Title: Untargeted metabolite profile of human venous whole blood dried on volumetric microsamplers

Venous blood from adult women was drawn into EDTA tubes. A fixed 10 µL volume of the whole blood was then absorbed onto a volumetric absorptive microsampler (Mitra) and dried. Microsamplers are a minimally invasive alternative to plasma draws. The dried tips were extracted with water and acetonitrile and analysed by reversed-phase liquid chromatography with high-resolution mass spectrometry in positive ion mode.

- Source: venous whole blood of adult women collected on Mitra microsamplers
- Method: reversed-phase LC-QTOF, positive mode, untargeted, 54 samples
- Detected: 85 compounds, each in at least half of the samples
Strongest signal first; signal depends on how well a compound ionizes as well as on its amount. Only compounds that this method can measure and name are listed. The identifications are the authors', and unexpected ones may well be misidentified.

- LPC 16:0
- PC 18:0_18:2
- PC 18:2_18:2
- SM 18:1;O2/16:0
- Cholesterol
- CAR 16:0
- Carnitine
- POVPC
- Desmosterol
- PC O-16:0/20:4
- PC 16:0_16:0
- CAR 2:0
- PE 18:2_18:2
- PC O-16:0/20:5
- PC O-16:0/22:6
- CAR 18:0
- CAR 8:0
- Caffeine [seen in 50 of 54]
- CAR 12:0
- Cortisol
- Paraxanthine [seen in 48 of 54]
- alpha-Tocotrienol
- Theobromine [seen in 47 of 54]
- 25-Hydroxycholesterol
- PAF C-18 or LPC 20:0
- Bisphenol F
- Glycochenodeoxycholic acid [seen in 32 of 54]
- Phenylacetylglutamine
- Arachidonic acid
- Glutamic acid or O-Acetylserine
- Monobutyl phthalate [seen in 46 of 54]
- Methylthioadenosine
- FA 22:6
- CAR 5:0
- 9-HODE
- Mono(3-hydroxybutyl) phthalate [seen in 49 of 54]
- Thyroxine
- Glycocholic acid [seen in 39 of 54]
- CAR 14:0
- LPC 24:0
- Cortisone
- Coenzyme Q10
- Cer 18:1;O2/16:0
- Trigonelline
- 3-Methyl-2-oxindole
- Deoxycholic acid
- Indole-3-acetic acid
- PE 16:0_16:0
- Ophthalmic acid
- Indoleacetaldehyde
- Pyridoxal
- 12,13-DiHOME
- Chenodeoxycholic acid [seen in 41 of 54]
- LPC 22:0
- MG 20:4 [seen in 48 of 54]
- FA 20:3 [seen in 53 of 54]
- Oleic acid [seen in 44 of 54]
- Retinoic acid
- Quinic acid [seen in 48 of 54]
- Uracil-5-carboxylic acid
- Hippuric acid
- Hyodeoxycholic acid [seen in 42 of 54]
- Adrenic acid
- Mono-(2-ethyl-5-carboxypentyl) phthalate [seen in 28 of 54]
- 3-Amino-4-hydroxybenzoic acid [seen in 33 of 54]
- N-Acetyl-S-(3-hydroxypropyl-1-methyl)cysteine
- Corticosterone
- Linolenic acid
- 3-Hydroxyanthranilic acid [seen in 44 of 54]
- 5'-Deoxyadenosine
- 7-OH-(Mono-methyl-octyl) phthalate
- CAR 4:0
- LPC 26:0 [seen in 53 of 54]
- 3,5-Diiodo-L-thyronine [seen in 52 of 54]
- 4-Guanidinobutanoic acid [seen in 36 of 54]
- Pyroglutamic acid [seen in 32 of 54]
- Lauric acid
- Sarcosine
- Cer 18:1;O2/18:1
- Sphinganine [seen in 46 of 54]
- Kynurenic acid [seen in 50 of 54]
- Heptanoic acid
- Androstenedione [seen in 43 of 54]
- Bilirubin [seen in 48 of 54]
- Docosapentaenoic acid [seen in 32 of 54]

Membrane lipids lead the list, namely lysophosphatidylcholine 16:0, diacyl and ether phosphatidylcholines, sphingomyelin and cholesterol, followed by carnitine and a series of acylcarnitines. Long-chain species such as CAR 16:0 and CAR 18:0 are partly carried in blood cells. Dietary and environmental compounds also appear, including caffeine and its metabolites paraxanthine and theobromine, phthalate monoesters and bisphenol F. Annotations come from untargeted matching and may not distinguish isomers, and intensities are not comparable across compounds that ionize differently.